Title: Macaca mulatta SFXN1, Sidoreflexin [F7DBC0]

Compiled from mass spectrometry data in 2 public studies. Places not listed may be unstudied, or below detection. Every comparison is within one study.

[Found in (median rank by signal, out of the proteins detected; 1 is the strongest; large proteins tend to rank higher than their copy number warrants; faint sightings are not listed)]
  liver; #300 of 4900 (1 study)
  hypothalamus; #330 of 6100 (1 study)
  frontal pole; #350 of 6000 (1 study)
  superior temporal gyrus; #350 of 6000 (1 study)
  supramarginal gyrus; #360 of 6200 (1 study)
  adrenal gland; #610 of 7100 (1 study)
  pituitary gland; #960 of 7200 (1 study)
  pancreas; #860 of 5300 (1 study)
  entorhinal cortex; #550 of 1300 (1 study)
  primary visual cortex; #560 of 1200 (1 study)
  thymus; #1300 of 6800 (1 study)
  dorsolateral prefrontal cortex; #550 of 1100 (1 study)
  duodenum; #1600 of 5900 (1 study)
  stomach; #1700 of 6600 (1 study)
  heart; #1300 of 3300 (1 study)
  spleen; #1900 of 6400 (1 study)
  facial skin; #1500 of 3400 (1 study)
  aortic arch; #1900 of 4800 (1 study)
  ileocecum; #2000 of 5300 (1 study)
  fallopian tube; #2300 of 6400 (1 study)
  carotid artery; #2100 of 4500 (1 study)
  thyroid gland; #2300 of 5000 (1 study)
  lung; #2800 of 6200 (1 study)
  femoral artery; #2100 of 3500 (1 study)
  ovary; #2400 of 4400 (1 study)
  cecum; #3200 of 6500 (1 study)
  uterus; #2700 of 4800 (1 study)